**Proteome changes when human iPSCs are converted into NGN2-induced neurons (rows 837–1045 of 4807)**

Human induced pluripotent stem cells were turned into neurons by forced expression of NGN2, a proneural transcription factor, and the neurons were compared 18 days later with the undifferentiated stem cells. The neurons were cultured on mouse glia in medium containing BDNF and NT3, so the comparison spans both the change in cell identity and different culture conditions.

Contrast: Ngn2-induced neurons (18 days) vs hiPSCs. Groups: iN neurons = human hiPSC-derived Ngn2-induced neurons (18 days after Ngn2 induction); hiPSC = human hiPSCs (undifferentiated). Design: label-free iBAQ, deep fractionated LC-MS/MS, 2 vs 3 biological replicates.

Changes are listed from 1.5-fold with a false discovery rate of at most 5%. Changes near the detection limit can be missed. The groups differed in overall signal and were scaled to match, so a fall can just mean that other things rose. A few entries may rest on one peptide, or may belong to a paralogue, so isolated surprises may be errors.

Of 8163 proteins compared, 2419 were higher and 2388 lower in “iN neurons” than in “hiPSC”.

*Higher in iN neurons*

| gene name | protein name | factor | q |
| --- | --- | --- | --- |
| TRMT10A | tRNA methyltransferase 10 homolog A | 18× | 0.002 |
| KBTBD11 | Kelch repeat and BTB domain-containing protein 11 | 18× | 0.0004 |
| MVB12B | Multivesicular body subunit 12B | 17× | 0.003 |
| ATL1 | Atlastin-1 | 17× | 0.0001 |
| ZNF512 | Zinc finger protein 512 | 17× | 0.0001 |
| ARNT2 | Aryl hydrocarbon receptor nuclear translocator 2 | 17× | 0.02 |
| FRMD4A | FERM domain-containing protein 4A | 17× | 0.001 |
| ZDHHC18 | Palmitoyltransferase ZDHHC18 | 17× | 0.006 |
| LIMCH1 | LIM and calponin homology domains-containing protein 1 | 17× | 0.001 |
| LGALS3 | Galectin-3 | 17× | 0.0002 |
| LNPK | Endoplasmic reticulum junction formation protein lunapark | 17× | 0.0006 |
| PCBP4 | Poly(rC)-binding protein 4 | 17× | 0.005 |
| EDNRB | Endothelin receptor type B | 17× | 0.0005 |
| SNX30 | Sorting nexin-30 | 17× | 0.0003 |
| SCG3 | Secretogranin-3 | 17× | 0.0008 |
| BIVM | Basic immunoglobulin-like variable motif-containing protein | 17× | 0.002 |
| CNTN5 | Contactin-5 | 17× | 0.001 |
| CILP2 | Cartilage intermediate layer protein 2 | 17× | 0.0009 |
| ABCC4 | ATP-binding cassette sub-family C member 4 | 17× | 0.005 |
| SIL1 | Nucleotide exchange factor SIL1 | 16× | 0.01 |
| RGS10 | Regulator of G-protein signaling 10 | 16× | 0.002 |
| TMCC1 | Transmembrane and coiled-coil domains protein 1 | 16× | 0.004 |
| CBX8 | Chromobox protein homolog 8 | 16× | 0.01 |
| RGS7 | Regulator of G-protein signaling 7 | 16× | 0.003 |
| RUNDC3B | RUN domain-containing protein 3B | 16× | 0.01 |
| SPARCL1 | SPARC-like protein 1 | 16× | 0.003 |
| RUFY2 | RUN and FYVE domain-containing protein 2 | 16× | 0.0003 |
| SH3GL2 | Endophilin-A1 | 16× | 0.006 |
| EPB41L3 | Band 4.1-like protein 3 | 16× | 9e-05 |
| SCRN3 | Secernin-3 | 16× | 0.02 |
| GFOD1 | Glucose-fructose oxidoreductase domain-containing protein 1 | 16× | 0.002 |
| SULF2 | Extracellular sulfatase Sulf-2 | 16× | 0.002 |
| USP31 | Ubiquitin carboxyl-terminal hydrolase 31 | 16× | 0.005 |
| MOXD1 | DBH-like monooxygenase protein 1 | 16× | 0.001 |
| PRKCE | Protein kinase C epsilon type | 16× | 0.001 |
| PCLO | Protein piccolo | 16× | 0.0006 |
| KIF21B | Kinesin-like protein KIF21B | 16× | 0.0002 |
| SCAPER | S phase cyclin A-associated protein in the endoplasmic reticulum | 16× | 0.001 |
| CDS2 | Phosphatidate cytidylyltransferase 2 | 16× | 0.0006 |
| PTPRO | Receptor-type tyrosine-protein phosphatase O | 16× | 0.01 |
| LIPG | Endothelial lipase | 16× | 0.002 |
| CELF3 | CUGBP Elav-like family member 3 | 16× | 0.003 |
| DHX32 | Putative pre-mRNA-splicing factor ATP-dependent RNA helicase DHX32 | 16× | 0.01 |
| PTPRN | Receptor-type tyrosine-protein phosphatase-like N | 16× | 0.0006 |
| ABCA3 | Phospholipid-transporting ATPase ABCA3 | 16× | 0.02 |
| PNPLA8 | Calcium-independent phospholipase A2-gamma | 16× | 0.0002 |
| HSPA4L | Heat shock 70 kDa protein 4L | 16× | 0.0005 |
| ATP2B3 | Plasma membrane calcium-transporting ATPase 3 | 16× | 0.01 |
| IQSEC3 | IQ motif and SEC7 domain-containing protein 3 | 16× | 0.01 |
| PALM2AKAP2 | PALM2-AKAP2 fusion protein | 16× | 0.002 |
| EVI5L | EVI5-like protein | 16× | 0.0002 |
| MAGEE1 | Melanoma-associated antigen E1 | 15× | 0.005 |
| ELOVL4 | Very long chain fatty acid elongase 4 | 15× | 0.002 |
| IGDCC3 | Immunoglobulin superfamily DCC subclass member 3 | 15× | 0.003 |
| KIF3A | Kinesin-like protein KIF3A | 15× | 0.0001 |
| ARHGEF17 | Rho guanine nucleotide exchange factor 17 | 15× | 0.04 |
| GGT7 | Glutathione hydrolase 7 | 15× | 0.008 |
| HECW2 | E3 ubiquitin-protein ligase HECW2 | 15× | 0.0004 |
| IAH1 | Isoamyl acetate-hydrolyzing esterase 1 homolog | 15× | 0.007 |
| WASF3 | Actin-binding protein WASF3 | 15× | 0.003 |
| CADM4 | Cell adhesion molecule 4 | 15× | 0.0006 |
| PPFIA3 | Liprin-alpha-3 | 15× | 0.0002 |
| INPP5E | Phosphatidylinositol polyphosphate 5-phosphatase type IV | 15× | 0.008 |
| VASH1 | Tubulinyl-Tyr carboxypeptidase 1 | 15× | 0.007 |
| ZC3HAV1L | Zinc finger CCCH-type antiviral protein 1-like | 15× | 0.0005 |
| MTSS2 | Protein MTSS 2 | 15× | 0.001 |
| HGSNAT | Heparan-alpha-glucosaminide N-acetyltransferase | 15× | 0.001 |
| PPP1R3D | Protein phosphatase 1 regulatory subunit 3D | 15× | 0.001 |
| C2CD4C | C2 calcium-dependent domain-containing protein 4C | 15× | 0.001 |
| SDR39U1 | Epimerase family protein SDR39U1 | 15× | 0.02 |
| ATP8A1 | Phospholipid-transporting ATPase IA | 15× | 0.001 |
| ITGA3 | Integrin alpha-3 | 15× | 0.0003 |
| SLC25A20 | Mitochondrial carnitine/acylcarnitine carrier protein | 15× | 0.001 |
| SLC32A1 | Vesicular inhibitory amino acid transporter | 15× | 0.003 |
| GRAMD4 | GRAM domain-containing protein 4 | 15× | 0.005 |
| GPRASP1 | G-protein coupled receptor-associated sorting protein 1 | 15× | 0.02 |
| CELSR2 | Cadherin EGF LAG seven-pass G-type receptor 2 | 15× | 0.002 |
| TMEM163 | Transmembrane protein 163 | 15× | 0.007 |
| BBS1 | BBSome complex member BBS1 | 15× | 0.02 |
| ARHGEF12 | Rho guanine nucleotide exchange factor 12 | 14× | 0.0003 |
| C19orf12 | Protein C19orf12 | 14× | 0.004 |
| IGLON5 | IgLON family member 5 | 14× | 0.0009 |
| LINGO1 | Leucine-rich repeat and immunoglobulin-like domain-containing nogo receptor-interacting protein 1 | 14× | 0.0002 |
| CORO1A | Coronin-1A | 14× | 0.0002 |
| AFAP1 | Actin filament-associated protein 1 | 14× | 0.0006 |
| VIM | Vimentin | 14× | 4e-05 |
| MACROH2A2 | Core histone macro-H2A.2 | 14× | 0.0007 |
| LCMT2 | tRNA wybutosine-synthesizing protein 4 | 14× | 0.003 |
| FRZB | Secreted frizzled-related protein 3 | 14× | 0.009 |
| KCNN1 | Small conductance calcium-activated potassium channel protein 1 | 14× | 0.004 |
| GPC6 | Glypican-6 | 14× | 0.0009 |
| TBC1D10A | TBC1 domain family member 10A | 14× | 0.0009 |
| GAREM2 | GRB2-associated and regulator of MAPK protein 2 | 14× | 0.03 |
| FIGNL2 | Fidgetin-like protein 2 | 14× | 0.003 |
| PPM1E | Protein phosphatase 1E | 14× | 0.003 |
| VPS37B | Vacuolar protein sorting-associated protein 37B | 14× | 0.001 |
| SECISBP2 | Selenocysteine insertion sequence-binding protein 2 | 14× | 0.003 |
| TRIO | Triple functional domain protein | 14× | 0.0001 |
| ARGLU1 | Arginine and glutamate-rich protein 1 | 14× | 0.02 |
| ATP2B4 | Plasma membrane calcium-transporting ATPase 4 | 14× | 0.0002 |
| BAZ2B | Bromodomain adjacent to zinc finger domain protein 2B | 14× | 0.01 |
| ELAVL4 | ELAV-like protein 4 | 14× | 0.005 |
| FN3K | Fructosamine-3-kinase | 14× | 0.0003 |
| TUB | Tubby protein homolog | 14× | 0.002 |
| FBXO41 | F-box only protein 41 | 14× | 0.002 |

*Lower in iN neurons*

| gene | description | factor | q |
| --- | --- | --- | --- |
| INO80C | INO80 complex subunit C | 8.9× | 0.002 |
| PIPOX | Peroxisomal sarcosine oxidase | 8.9× | 0.002 |
| VCL | Vinculin | 8.9× | 5e-05 |
| RIF1 | Telomere-associated protein RIF1 | 8.9× | 0.0001 |
| ZNF526 | Zinc finger protein 526 | 8.8× | 0.003 |
| GMEB2 | Glucocorticoid modulatory element-binding protein 2 | 8.8× | 0.003 |
| ZNF511 | Zinc finger protein 511 | 8.8× | 0.002 |
| SIX6 | Homeobox protein SIX6 | 8.8× | 0.003 |
| PRR11 | Proline-rich protein 11 | 8.8× | 0.003 |
| TPX2 | Targeting protein for Xklp2 | 8.7× | 0.0002 |
| NDC80 | Kinetochore protein NDC80 homolog | 8.7× | 0.0001 |
| GTPBP8 | GTP-binding protein 8 | 8.7× | 0.002 |
| CHAF1B | Chromatin assembly factor 1 subunit B | 8.7× | 0.0002 |
| KIF20A | Kinesin-like protein KIF20A | 8.7× | 0.0002 |
| AIF1L | Allograft inflammatory factor 1-like | 8.7× | 0.0003 |
| RPS29 | Small ribosomal subunit protein uS14 | 8.7× | 0.0002 |
| PSMG4 | Proteasome assembly chaperone 4 | 8.7× | 0.001 |
| POU5F1 | POU domain, class 5, transcription factor 1 | 8.6× | 0.0001 |
| NFATC2IP | NFATC2-interacting protein | 8.6× | 0.001 |
| NFYB | Nuclear transcription factor Y subunit beta | 8.6× | 0.001 |
| ATRIP | ATR-interacting protein | 8.6× | 0.01 |
| ZNF581 | Zinc finger protein 581 | 8.6× | 0.02 |
| NECAP2 | Adaptin ear-binding coat-associated protein 2 | 8.6× | 0.002 |
| RABIF | Guanine nucleotide exchange factor MSS4 | 8.6× | 0.05 |
| PTER | N-acetyltaurine hydrolase | 8.6× | 0.001 |
| CCNB2 | G2/mitotic-specific cyclin-B2 | 8.6× | 0.0003 |
| ROR1 | Inactive tyrosine-protein kinase transmembrane receptor ROR1 | 8.6× | 0.0006 |
| MPHOSPH10 | U3 small nucleolar ribonucleoprotein protein MPP10 | 8.5× | 0.0003 |
| RNASEH1 | Ribonuclease H1 | 8.5× | 0.002 |
| PLCXD1 | PI-PLC X domain-containing protein 1 | 8.5× | 0.003 |
| GID8 | Glucose-induced degradation protein 8 homolog | 8.5× | 0.003 |
| RPLP2 | Large ribosomal subunit protein P2 | 8.5× | 7e-05 |
| GJA1 | Gap junction alpha-1 protein | 8.5× | 0.0002 |
| FANCI | Fanconi anemia group I protein | 8.5× | 0.0004 |
| CDCA7L | Cell division cycle-associated 7-like protein | 8.4× | 0.0002 |
| BCKDK | Branched-chain alpha-ketoacid dehydrogenase kinase | 8.4× | 0.0008 |
| PMS1 | PMS1 protein homolog 1 | 8.3× | 0.001 |
| BIRC5 | Baculoviral IAP repeat-containing protein 5 | 8.3× | 0.0007 |
| KIF2C | Kinesin-like protein KIF2C | 8.3× | 0.0001 |
| TRDMT1 | tRNA (cytosine(38)-C(5))-methyltransferase | 8.3× | 0.002 |
| EME1 | Structure-specific endonuclease subunit EME1 | 8.3× | 0.001 |
| PIMREG | Protein PIMREG | 8.3× | 0.0005 |
| IVNS1ABP | Influenza virus NS1A-binding protein | 8.2× | 0.0002 |
| LPP | Lipoma-preferred partner | 8.2× | 0.0003 |
| VRK2 | Serine/threonine-protein kinase VRK2 | 8.2× | 0.001 |
| SOX3 | Transcription factor SOX-3 | 8.2× | 0.005 |
| TPM1 | Tropomyosin alpha-1 chain | 8.2× | 0.0001 |
| RND2 | Rho-related GTP-binding protein RhoN | 8.2× | 0.0005 |
| SHC1 | SHC-transforming protein 1 | 8.2× | 0.0005 |
| EXOSC8 | Exosome complex component RRP43 | 8.2× | 0.0002 |
| CBX3 | Chromobox protein homolog 3 | 8.1× | 0.0003 |
| PLD2 | Phospholipase D2 | 8.1× | 0.001 |
| RAD1 | Cell cycle checkpoint protein RAD1 | 8.1× | 0.006 |
| MRFAP1 | MORF4 family-associated protein 1 | 8.1× | 0.001 |
| DAXX | Death domain-associated protein 6 | 8.1× | 0.0003 |
| S100PBP | S100P-binding protein | 8× | 0.004 |
| UTF1 | Undifferentiated embryonic cell transcription factor 1 | 8× | 0.001 |
| KIF23 | Kinesin-like protein KIF23 | 8× | 0.0005 |
| NOP16 | Nucleolar protein 16 | 8× | 0.0006 |
| RBM7 | RNA-binding protein 7 | 7.9× | 0.0007 |
| TUT1 | Speckle targeted PIP5K1A-regulated poly(A) polymerase | 7.9× | 0.001 |
| TONSL | Tonsoku-like protein | 7.9× | 0.001 |
| ERBB2 | Receptor tyrosine-protein kinase erbB-2 | 7.8× | 0.0002 |
| PTBP1 | Polypyrimidine tract-binding protein 1 | 7.8× | 0.0001 |
| MYO5C | Unconventional myosin-Vc | 7.8× | 0.02 |
| AGGF1 | Angiogenic factor with G patch and FHA domains 1 | 7.8× | 0.002 |
| NT5DC1 | 5'-nucleotidase domain-containing protein 1 | 7.8× | 0.0005 |
| UTP14A | U3 small nucleolar RNA-associated protein 14 homolog A | 7.7× | 0.0002 |
| APLF | Aprataxin and PNK-like factor | 7.7× | 0.001 |
| ZNF281 | Zinc finger protein 281 | 7.7× | 0.0002 |
| POLE3 | DNA polymerase epsilon subunit 3 | 7.7× | 0.001 |
| MAP7D3 | MAP7 domain-containing protein 3 | 7.6× | 0.001 |
| PTGIS | Prostacyclin synthase | 7.6× | 0.0004 |
| EFEMP1 | EGF-containing fibulin-like extracellular matrix protein 1 | 7.6× | 0.005 |
| PLEKHG3 | Pleckstrin homology domain-containing family G member 3 | 7.6× | 0.003 |
| SLC7A6 | Y+L amino acid transporter 2 | 7.6× | 0.002 |
| CYP2S1 | Cytochrome P450 2S1 | 7.6× | 0.0001 |
| YJU2 | Splicing factor YJU2 | 7.6× | 0.002 |
| POLA2 | DNA polymerase alpha subunit B | 7.6× | 0.0006 |
| ERI1 | 3'-5' exoribonuclease 1 | 7.6× | 0.0007 |
| GPT2 | Alanine aminotransferase 2 | 7.6× | 0.0009 |
| SNRPF | Small nuclear ribonucleoprotein F | 7.5× | 0.0001 |
| SPDL1 | Protein Spindly | 7.5× | 0.002 |
| GOLPH3L | Golgi phosphoprotein 3-like | 7.5× | 0.0007 |
| CENPP | Centromere protein P | 7.5× | 0.004 |
| LIG1 | DNA ligase 1 | 7.5× | 0.0002 |
| HDAC7 | Histone deacetylase 7 | 7.5× | 0.01 |
| CDKN2AIPNL | CDKN2AIP N-terminal-like protein | 7.5× | 0.004 |
| APOD | Apolipoprotein D | 7.4× | 0.0003 |
| MCM3 | DNA replication licensing factor MCM3 | 7.4× | 8e-05 |
| FANCL | E3 ubiquitin-protein ligase FANCL | 7.4× | 0.01 |
| RPS17 | Small ribosomal subunit protein eS17 | 7.4× | 7e-05 |
| STXBP4 | Syntaxin-binding protein 4 | 7.4× | 0.0004 |
| PRDM14 | PR domain zinc finger protein 14 | 7.4× | 0.006 |
| MEA1 | Male-enhanced antigen 1 | 7.4× | 0.004 |
| TET2 | Methylcytosine dioxygenase TET2 | 7.3× | 0.002 |
| POP7 | Ribonuclease P protein subunit p20 | 7.3× | 0.0009 |
| ASF1B | Histone chaperone ASF1B | 7.3× | 0.006 |
| WDHD1 | WD repeat and HMG-box DNA-binding protein 1 | 7.3× | 0.0003 |
| PAPSS2 | Bifunctional 3'-phosphoadenosine 5'-phosphosulfate synthase 2 | 7.3× | 0.002 |
| GTF3C2 | General transcription factor 3C polypeptide 2 | 7.3× | 0.04 |
| DUT | Deoxyuridine 5'-triphosphate nucleotidohydrolase, mitochondrial | 7.3× | 0.0002 |
| SQSTM1 | Sequestosome-1 | 7.2× | 0.0002 |
| HACL1 | 2-hydroxyacyl-CoA lyase 1 | 7.2× | 0.0006 |